Igsf8 (Immunoglobulin superfamily member 8) in Mus musculus [Q8R366]

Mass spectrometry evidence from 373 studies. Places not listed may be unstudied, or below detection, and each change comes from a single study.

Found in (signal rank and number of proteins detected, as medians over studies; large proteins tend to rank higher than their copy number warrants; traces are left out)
- corpus callosum [#230 of 5100 (2 studies, 120 to 340)]
- dentate gyrus [#210 of 3800 (2 studies, 200 to 210)]
- hypothalamus [#260 of 3900 (9 studies, middle half 250 to 370)]
- medial prefrontal cortex [#220 of 2400 (1 study)]
- thalamus [#360 of 5200 (2 studies, 310 to 410)]
- cerebellum [#340 of 3500 (12 studies, middle half 300 to 800)]
- striatum [#450 of 4700 (11 studies, middle half 250 to 610)]
- brain [#450 of 4400 (47 studies, middle half 340 to 830)]
- medial forebrain bundle [#260 of 1500 (1 study)]
- hippocampus [#470 of 4100 (48 studies, middle half 350 to 660)]
- nucleus accumbens [#300 of 1700 (4 studies, 280 to 550)]
- ventral mesencephalon [#310 of 1500 (1 study)]
- cerebral cortex [#560 of 4500 (15 studies, middle half 330 to 940)]
- caudate putamen [#350 of 1500 (1 study)]
- cortex [#560 of 3400 (4 studies, 280 to 670)]
- brainstem [#720 of 5000 (2 studies, 350 to 1100)]
- prefrontal cortex [#760 of 5600 (4 studies, 390 to 1000)]
- motor cortex [#460 of 2100 (1 study)]
- quadriceps muscle [#590 of 3100 (1 study)]
- circle of Willis [#660 of 4000 (1 study)]
- frontal cortex [#720 of 4200 (3 studies, 190 to 3200)]
- spinal cord [#660 of 3300 (6 studies, 150 to 1000)]
- Purkinje cells [#650 of 2600 (1 study)]
- cortico-hippocampal neurons [#810 of 3800 (1 study)]
- cerebrospinal fluid [#440 of 1100 (5 studies, 350 to 810)]
- olfactory bulb [#820 of 3600 (3 studies, 170 to 3800)]
- J774A.1 cells [#1100 of 5900 (1 study)]
- cecal submucosal edema [#620 of 2100 (1 study)]
- cultured hippocampal neurons [#970 of 4400 (1 study)]
- ventral tegmental area [#860 of 3200 (1 study)]
- retina [#930 of 3800 (14 studies, middle half 610 to 1100)]
- MEF cells [#1100 of 5100 (1 study)]
- tear fluid [#510 of 1100 (1 study)]
- midbrain [#1200 of 5100 (1 study)]
- neural retina [#1300 of 6200 (2 studies, 1300 to 1400)]
- cardiac outflow tract [#1400 of 6200 (1 study)]
- urine [#770 of 2000 (1 study)]
- hippocampal CA pyramidal cell layer [#1100 of 3800 (1 study)]
- oocytes [#1100 of 3600 (2 studies, 830 to 1300)]
- hippocampal neurons [#1600 of 7300 (2 studies, 1200 to 1900)]
- primary neurons [#1800 of 9200 (1 study)]
- epididymal white adipose tissue [#1600 of 6200 (3 studies, 1200 to 3400)]
- gonadal white adipose tissue [#670 of 1000 (1 study)]
- LM3 cells [#1600 of 5800 (1 study)]
- mixed forebrain culture [#1200 of 3300 (1 study)]
- dorsal root ganglion [#1900 of 7900 (3 studies, 1700 to 3100)]
- thoracic aorta [#1900 of 7900 (1 study)]
- dentate gyrus granule cell layer [#1400 of 3700 (1 study)]
- sciatic nerve [#1900 of 6700 (4 studies, 1500 to 3000)]
- neuroblastoma tumor [#2100 of 8200 (2 studies, 2000 to 2200)]
- cortical neurons [#1900 of 6000 (5 studies, 1500 to 3800)]
- forebrain [#1700 of 4700 (2 studies, 240 to 3100)]
- lung fibroblasts [#2100 of 7100 (1 study)]
- NIH-3T3 cells [#2100 of 6200 (2 studies, 410 to 3700)]
- late 2-cell embryo [#1900 of 5200 (2 studies, 1700 to 2100)]
- podocytes [#2300 of 7400 (1 study)]
- cerebral microvessels [#1300 of 2300 (1 study)]
- MII oocytes [#2000 of 5200 (2 studies, 1700 to 2200)]
- superior mesenteric artery [#1400 of 2400 (1 study)]
- late 1-cell embryo [#2100 of 5200 (2 studies, 1700 to 2400)]
- GT1-7 cells [#1800 of 3700 (1 study)]
- RAW264.7 cells [#2400 of 6200 (1 study)]
- neocortex [#2200 of 5100 (1 study)]
- embryonic cerebral cortex [#2400 of 6200 (2 studies, 2300 to 2500)]
- paw skin [#2600 of 6900 (2 studies, 2400 to 2700)]
- nucleus pulposus [#2000 of 4300 (1 study)]
- glomerulus [#2500 of 6300 (3 studies, 2000 to 3000)]
- aortic root [#1600 of 2400 (1 study)]
- subcutaneous adipose tissue [#2600 of 6200 (2 studies, 2100 to 3100)]
- lymph node fibroblastic reticular cells [#1700 of 2800 (1 study)]
- visceral adipose tissue [#2700 of 6300 (2 studies, 2000 to 3300)]
- gonadal adipose tissue [#2700 of 6400 (1 study)]
- tendon [#2100 of 3600 (1 study)]
- lung tumor [#2400 of 5000 (2 studies, 2100 to 2800)]
- full-grown oocytes [#2000 of 3200 (2 studies, 1400 to 2500)]
- brain endothelial cells [#2700 of 5800 (2 studies, 2200 to 3200)]
- immortalized bone marrow-derived macrophages [#2700 of 5700 (2 studies, 2500 to 2800)]
- Neuro-2a cells [#3000 of 6900 (3 studies, 1200 to 3500)]
- subcutaneous white adipose tissue [#2900 of 6100 (3 studies, 1800 to 3700)]
- B16 cells [#2800 of 5600 (1 study)]
- immortalized macrophages [#2600 of 4900 (1 study)]
- BMA3.1A7 cells [#2800 of 5500 (1 study)]
- kidney glomerulus [#3500 of 8800 (1 study)]
- adipose tissue [#3000 of 6500 (1 study)]
- CLU177 cells [#2400 of 4100 (1 study)]
- IMG microglial cells [#3400 of 7700 (2 studies, 3000 to 3700)]
- iKras PDAC cells [#2700 of 5100 (1 study)]
- hippocampal graft (Homo sapiens with Mus musculus) [#3400 of 7600 (1 study)]
- T-cell blasts [#2500 of 4100 (1 study)]
- aorta [#2700 of 4400 (3 studies, 1100 to 2800)]
- embryonic stem cells [#3300 of 6400 (2 studies, 2900 to 3600)]
- pericytes [#2900 of 5000 (1 study)]
- gonadal white adipocytes [#3600 of 7600 (1 study)]
- embryonic fibroblasts [#3400 of 6700 (5 studies, 2100 to 4100)]
- forearm bone [#3300 of 6400 (1 study)]
- mIMCD3 cells [#3300 of 5400 (1 study)]
- tenocytes [#3500 of 6200 (1 study)]
- bone marrow-derived macrophages [#3500 of 5700 (4 studies, 1600 to 4700)]
- muscle stem cells [#3800 of 6900 (1 study)]
- colon epithelial cells [#3200 of 4700 (1 study)]
- BV-2 cells [#3700 of 6200 (3 studies, 820 to 3800)]
- astrocytes [#3900 of 6800 (2 studies, 3100 to 4800)]
- neural progenitor cells [#3900 of 6300 (1 study)]
- CD8+ T cells [#4200 of 7200 (2 studies, 4100 to 4300)]
- hepatoma cells [#4600 of 8600 (1 study)]
- peritoneal macrophages [#4100 of 6800 (1 study)]
- MIN6 cells [#4600 of 8300 (1 study)]
- testis [#4600 of 8400 (3 studies, 4300 to 4900)]
- large intestine [#4400 of 7300 (1 study)]
- B16-F10 cells [#4500 of 7400 (1 study)]
- lung [#4800 of 8000 (4 studies, 3200 to 5900)]
- bone marrow [#4200 of 6200 (1 study)]
- embryo head [#4600 of 7400 (1 study)]
- posterior presomitic mesoderm [#4800 of 7400 (1 study)]
- anterior presomitic mesoderm [#4900 of 7500 (1 study)]
- cultured microglia [#4800 of 7000 (1 study)]
- Hepa 1-6 cells [#5100 of 7800 (1 study)]
- glomeruli [#5700 of 9700 (1 study)]
- microglia [#4900 of 7000 (1 study)]
- stomach [#5100 of 7700 (3 studies, 4100 to 5200)]
- brown adipose tissue [#5300 of 7900 (1 study)]
- somites [#5300 of 7800 (1 study)]
- spinal cord stem cell cultures [#5300 of 7700 (1 study)]
- thymus [#5400 of 8000 (1 study)]
- fibroblasts [#5500 of 7900 (1 study)]

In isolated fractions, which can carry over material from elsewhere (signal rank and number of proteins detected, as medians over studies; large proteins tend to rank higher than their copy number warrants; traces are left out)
- B16-F1 cells, extracellular vesicles [#3 of 1500 (1 study)]
- B16-F1R2 cells, extracellular vesicles [#9 of 1500 (1 study)]
- B16-F10 cells, extracellular vesicles [#9 of 1400 (2 studies, 6 to 12)]
- 4T1 cells, small extracellular vesicles [#28 of 3300 (2 studies, 14 to 43)]
- RAW264.7 cells, exosomes [#17 of 790 (1 study)]
- embryonic fibroblasts, cell surface [#27 of 570 (1 study)]
- RAW264.7 osteoclast-like cells, extracellular vesicles [#41 of 610 (1 study)]
- HCA1 hepatocellular carcinoma cells, extracellular vesicles [#40 of 560 (1 study)]
- brain and spinal cord, myelin [#130 of 4400 (1 study)]
- Melan-A cells, extracellular vesicles [#58 of 830 (1 study)]
- AML12 cells, extracellular vesicles [#32 of 240 (1 study)]
- brain, myelin [#53 of 640 (5 studies, 29 to 100)]
- T-cell blasts, exosomes [#130 of 3100 (1 study)]
- MIN6 cells, extracellular vesicles [#91 of 1100 (1 study)]
- cytotoxic T cells, extracellular vesicles [#120 of 1500 (1 study)]
- C2C12 cells, extracellular vesicles [#76 of 540 (1 study)]
- hippocampus, P2 membrane fraction [#180 of 2900 (1 study)]
- brain, membranes [#230 of 3900 (3 studies, 190 to 300)]
- SCLC cells, extracellular vesicles [#180 of 2300 (1 study)]
- cancer-associated fibroblasts, culture medium [#220 of 3400 (1 study)]
- 4T1 cells, extracellular vesicles [#130 of 1100 (1 study)]
- cerebral cortex, synaptic fraction [#160 of 1700 (1 study)]
- 4T1 cells, microvesicles [#86 of 460 (1 study)]
- dermal microvascular endothelial cells, extracellular vesicles [#240 of 3300 (1 study)]
- cerebellum, synaptic membranes [#240 of 3000 (1 study)]
- 8661 pancreatic cancer cells, culture medium [#240 of 2600 (1 study)]
- retina, membranes [#320 of 4200 (1 study)]
- pancreatic cancer cell lines, culture medium [#120 of 650 (1 study)]
- 67NR cells, extracellular vesicles [#120 of 510 (1 study)]
- striatum, synaptosomes [#340 of 4300 (2 studies, 170 to 520)]
- striatum, synaptic membranes [#280 of 2700 (2 studies, 270 to 280)]
- M1 myeloid leukemia cells, cell surface [#160 of 800 (1 study)]
- synaptosomes [#270 of 2300 (2 studies, 250 to 300)]
- forebrain, integral membranes [#250 of 1900 (1 study)]
- hippocampus, synaptosomes [#420 of 4900 (4 studies, 240 to 1000)]
- RAW264.7 cells, extracellular vesicles [#190 of 930 (1 study)]
- cultured cancer cell lines, extracellular vesicles [#230 of 1400 (1 study)]
- brain, synaptoneurosomes [#420 of 4300 (1 study)]
- prefrontal cortex, synaptic membranes [#370 of 3100 (1 study)]
- brain, extracellular vesicles [#240 of 1300 (5 studies, 160 to 740)]
- hippocampus, synaptic membranes [#370 of 2900 (1 study)]
- brain, mitochondria [#380 of 2700 (2 studies, 340 to 410)]
- brain endothelial cells, culture medium [#350 of 2000 (1 study)]
- hippocampus, FACS-sorted mossy fiber synaptosomes [#410 of 2400 (1 study)]
- brain, synaptic vesicles [#480 of 3100 (1 study)]
- cerebral cortex, synaptosomes [#690 of 6400 (2 studies, 450 to 930)]
- striatum synaptosomes, synaptosomes [#440 of 2500 (1 study)]
- RAW264.7 cells, phagosomes [#510 of 2800 (1 study)]
- T-cell blasts, T-cell immunological synaptosomes [#570 of 3300 (1 study)]
- cerebral cortex, synaptoneurosomes [#770 of 5500 (2 studies, 230 to 1300)]
- inferior colliculus, synaptosome-enriched P2 fraction [#730 of 4700 (1 study)]
- brain, synaptosomes [#470 of 1800 (1 study)]
- cerebral cortex, cytosol [#1000 of 8200 (1 study)]
- frontal cortex, synaptosomes [#630 of 2800 (1 study)]
- E0771 LM2 cells, plasma membrane [#690 of 3300 (1 study)]
- reprogrammed hepatocytes, culture medium [#490 of 1700 (1 study)]
- cortical neuron neurites, neurites [#900 of 4500 (1 study)]
- bone marrow-derived macrophages, phagosomes [#620 of 2100 (1 study)]
- 9091 pancreatic cancer cells, culture medium [#780 of 2700 (1 study)]
- hippocampus, cytosol [#1300 of 7800 (1 study)]
- spinal cord, insoluble fraction [#1000 of 3800 (1 study)]
- cortical neuron soma, soma [#1500 of 5800 (1 study)]

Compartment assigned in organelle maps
- plasma membrane [cortical neurons, E14TG2a cells]

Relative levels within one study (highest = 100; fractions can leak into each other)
- brain 100, liver 11, kidney 11
- brain 100, kidney 12, liver 11
- brain 100, gonadal adipose tissue 6, subcutaneous white adipose tissue 6, spleen 5, down to lung 2
- dorsal spinal cord 100, sciatic nerve 19, dorsal root ganglion 14, paw skin 9
- fractions of neural stem cells: nucleus 100, whole 85, cytosol 46
- striatum 100, septum 91, tectum 89, frontal cortex 64, down to olfactory bulb 39
- fractions of 4T1 cells: small extracellular vesicles 100, 2800 g pellet 2, large extracellular vesicles 1, motile vesicles 1, down to blebbisomes 1

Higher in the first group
- low-quality vs standard-quality feeder layer, medium at 6 h [conditioned medium of lethally irradiated mouse 3T3-J2 fibroblast feeder cells]: quantified only in LQ 6 h (n=3)
- low-quality vs standard-quality feeder layer, medium at 16 h [conditioned medium of lethally irradiated mouse 3T3-J2 fibroblast feeder cells]: 11× (n=3)
- rapamycin vs no rapamycin, both with anti-IgM + anti-CD40 + IL-4 [primary B cells from mouse lymph nodes, activated in culture]: 2.7× (n=3)
- TLR9 ligand added vs none, in wild-type B cells stimulated with anti-IgM and anti-CD40 [splenic CD23+ B cells from mice, purified and stimulated in vitro]: 1.4× (n=4)
- TLR9 ligand added vs none, in Rock1 knockout B cells stimulated with anti-IgM and anti-CD40 [splenic CD23+ B cells from mice, purified and stimulated in vitro]: 1.3× (n=4)
- anti-CD40 (40 h) vs naive [B cells purified from lymph nodes of adult C57BL/6 mice]: 8× (n=3)
- anti-IgM (40 h) vs naive [B cells purified from lymph nodes of adult C57BL/6 mice]: 15× (n=3)
- anti-IgM + anti-CD40 (40 h) vs naive [B cells purified from lymph nodes of adult C57BL/6 mice]: 11× (n=3)
- anti-IgM + anti-CD40 + IL-4 (40 h) vs naive [B cells purified from lymph nodes of adult C57BL/6 mice]: 7.7× (n=3)
- anti-IgM + IL-4 (40 h) vs naive [B cells purified from lymph nodes of adult C57BL/6 mice]: 2.9× (n=3)
- FOXO inhibitor vs none, both under mTOR inhibitor for 2 days [single pre-implantation mouse embryos]: 3.6× (n=5)
- CPT1 inhibitor vs none, both under mTOR inhibitor for 2 days [single pre-implantation mouse embryos]: 7.2× (n=5)
- aged vs postnatal day 25 [brain of mice]: 2.3× (n=3)
- 4 weeks vs 1 week of age [brain of C57BL/6J mice]: 3.9× (n=9)
- 3 months vs 1 month old, wild type [crude synaptic vesicle fraction from brains of mice]: 1.8× (n=3)
- 10 months vs 1 month old, wild type [crude synaptic vesicle fraction from brains of mice]: 2× (n=3)
- high-fat diet vs normal chow diet [interscapular brown adipose tissue of mice]: 1.3× (n=4)
- Igf2 GGCT motif deletion vs wild type [C2C12 mouse myoblast cell lysates]: 1.6×
- pexidartinib (PLX3397) microglia depletion vs untreated control [cerebrospinal fluid of 3-month-old C57BL/6J mice]: 2.5× (n=9)
- day 3 vs day 0 of reprogramming, CYLD-deficient [mouse embryonic fibroblasts and early iPSC colonies during reprogramming with Yamanaka factors]: 2× (n=3)
- Dmxl1 and Dmxl2 double knockout vs control sgRNA [conditioned Opti-MEM medium (secretome) of doxycycline-induced Cas9 mouse embryonic fibroblasts]: 3.6× (n=5)
- LPS (24 h) vs untreated, in wild type cells [immortalized adult-derived mouse microglial (IMG) cells]: 1.7× (n=3)
- LPS (24 h) vs untreated, in Kdm5b knockout cells [immortalized adult-derived mouse microglial (IMG) cells]: 1.6× (n=3)
- CCl4 vs olive oil control [liver of male C57BL/6 mice]: 1.4× (n=3)
- LPS (100 ng/ml, 24 h) vs untrained [macrophages differentiated in culture from mouse Hoxb8 progenitors with M-CSF]: 2.7× (n=4)
- poly(I:C) (10 µg/ml, 24 h) vs untrained [macrophages differentiated in culture from mouse Hoxb8 progenitors with M-CSF]: 3.2× (n=4)
- bafilomycin A1 vs mock [MutuDC dendritic cell line from mouse]: 10× (n=3)
- postnatal day 15 vs day 10 [oocytes isolated from mouse ovaries]: 23× (n=6)

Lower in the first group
- trametinib plus nintedanib (3 days) vs untreated [secreted proteins in concentrated culture supernatant of mouse 9091 pancreatic cancer cells]: 2.6× (n=3)
- trametinib plus nintedanib (7 days) vs untreated [secreted proteins in concentrated culture supernatant of mouse 9091 pancreatic cancer cells]: 2.6× (n=3)
- amyloid plaques of APPPS1-21 mice vs regions of non-transgenic littermates [laser-microdissected brain tissue regions of mice]: 2.2× (n=6)
- Fa2h knockout vs wild type, at 13 months of age [myelin purified from brains of mice]: 1.3× (n=3)
- PD184352 (2 uM) vs no inhibitor, both GP33-stimulated for 24 h [CD8 T cells sorted from lymph nodes of P14 TCR-transgenic mice after in vitro peptide stimulation]: 2× (n=3)
- C. rodentium-attached vs non-attached cells, wild-type infection at 6 dpi [EpCAM+ colonic epithelial cells sorted from distal colon of C57BL/6 mice]: 1.5× (n=3)
- C. rodentium-attached vs non-attached cells, CRM12 infection at 6 dpi [EpCAM+ colonic epithelial cells sorted from distal colon of C57BL/6 mice]: 1.3× (n=3)
- medium from Atg7 knockout adipocytes vs medium from wild type adipocytes, both on high-fat diet [medium conditioned for 24 h by gonadal white adipose tissue adipocytes from high-fat-diet-fed mice]: 3.1× (n=4)
- Coxiella burnetii infection vs uninfected [extracellular vesicles from J774 mouse macrophage cultures]: 3.9×
- 4 weeks vs 1 week of age [kidney of C57BL/6J mice]: 1.7× (n=10)
- anti-THSD7A IgG vs control IgG, in wild-type mice [isolated glomeruli of mice]: 1.5× (n=7)
- 32 °C vs 37 °C, both in 350 mOsm/l medium [quiescent primary lung fibroblasts from mice, grown to confluence in culture]: 1.4× (n=2)
- Ndufs4 knockout vs non-targeting control [allograft tumors of mouse melanoma cells grown in C57BL/6 mice]: 1.5× (n=4)
- BB94 vs DMSO [conditioned medium of cultured pancreatic cancer cells derived from KPCP mouse tumors]: 2.2× (n=3)
- repeated LPS stimulation (LPS-tolerant) vs single LPS stimulation [serum-free culture medium (secretome) of mouse RAW264.7 macrophages]: 3.3× (n=4)
- IFN-γ activation vs resting [phagosomes isolated from RAW264.7 mouse macrophages]: 1.7× (n=3)
- female vs male, in young mice [tear fluid of C57BL/6 mice]: quantified only in young male (n=9)
- high-fat diet vs control diet [visceral white adipose tissue of adult male C57BL/6 mice]: 1.6× (n=6)
- high-fat diet in low responders vs control diet [visceral white adipose tissue of adult male C57BL/6 mice]: 1.7× (n=6)

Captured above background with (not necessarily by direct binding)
- photosensitizer compound 2 vs control compound [cerebellum homogenates of 5-week-old mice]: 4.1× (n=3)
- light irradiation (50 mA) vs 0 mA [biotin-labeled proteins enriched from mouse cerebellum after in vivo photo-proximity labeling with GRID2 nanobody Nb381-DBF and labeling reagent 2]: 2.2× (n=2)
- anti-IgLON5 antibody-induced IgLON5 cluster proximity labeling vs control IgG labeling [primary hippocampal neurons from wild-type neonatal mice cultured to DIV12, biotinylated by antibody-guided proximity labeling]: 7.3× (n=4)
- hydroxylamine-treated vs no-hydroxylamine control, untreated cells [acyl-biotin exchange pull-downs from immortalized mouse bone marrow-derived macrophages]: quantified only in untreated HA+ (n=3)
- hydroxylamine-treated vs no-hydroxylamine control, LPS-stimulated cells [acyl-biotin exchange pull-downs from immortalized mouse bone marrow-derived macrophages]: 53× (n=3)
- APEX2 labeling vs APEX2-negative control [streptavidin pull-downs from ventral midbrain of adult mice with APEX2 expressed in dopaminergic neurons]: 6.3× (n=4)

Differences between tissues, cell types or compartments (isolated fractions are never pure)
- big EVs vs small EVs [Mus musculus 4T1 cells]: 24× lower (n=3)
- MoVes vs small EVs [extracellular vesicles from mouse 4T1 breast cancer cells]: 72× lower (n=3)
- MDVs vs parental mitochondria, PINK1 knockout [Mus musculus brain]: 4.1× lower (n=3)
- brain capillary fraction vs whole brain lysate [Mus musculus]: 4.2× lower (n=4)
- isolated brain endothelial cells vs full brain tissue [Mus musculus]: 34× lower (n=4)
- dorsal spinal cord vs dorsal root ganglia [Mus musculus]: 6.8× higher (n=6)
- kidney vs brain [Mus musculus]: 9.6× lower (n=2)
- kidney vs brain [Mus musculus]: 8.6× lower (n=2)
- liver vs brain [Mus musculus]: 8.9× lower (n=2)
- liver vs brain [Mus musculus]: 9× lower (n=2)
- nucleus vs cytosol [mouse neural stem cells]: 2.1× higher (n=4)
- TIS vs parental cell lysate [Mus musculus T-cell blasts]: 23× higher (n=3)
- exosomes vs parental cell lysate [Mus musculus T-cell blasts]: 250× higher (n=3)
- TIS vs parental cell lysate [Mus musculus T-cell blasts]: 51× higher (n=3)
- exosomes vs parental cell lysate [Mus musculus T-cell blasts]: 50× higher (n=3)